## Carboxylesterase type B domain-containing protein (cest-2.1), Caenorhabditis elegans

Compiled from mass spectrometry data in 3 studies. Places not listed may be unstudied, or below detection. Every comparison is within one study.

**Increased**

day 6 vs day 0, wild type, in insoluble protein aggregates from Caenorhabditis elegans: quantified only in wt D6 (n=3)
200 µg/mL silica nanoparticles vs water mock control, in whole 4-day-old adult Caenorhabditis elegans EG1285 unc-47p::GFP GABAergic reporter worms: 1.9x (n=6)

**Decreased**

vhl-1(ok161) mutant vs wild type, in young adult Caenorhabditis elegans worms: 3x (n=3)